Title: Felis catus UQCRB – Cytochrome b-c1 complex subunit 7 [A0ABI7YQP3]

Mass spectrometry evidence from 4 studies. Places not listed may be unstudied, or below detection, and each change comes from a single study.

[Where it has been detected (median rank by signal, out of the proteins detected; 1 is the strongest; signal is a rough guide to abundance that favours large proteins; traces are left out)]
* skeletal muscle	no. 350 of 2100 (1 study)
* brain	no. 500 of 1300 (1 study)
* oocytes	no. 800 of 3200 (1 study)
* renal medulla	no. 1100 of 2400 (1 study)
* renal cortex	no. 1100 of 2600 (1 study)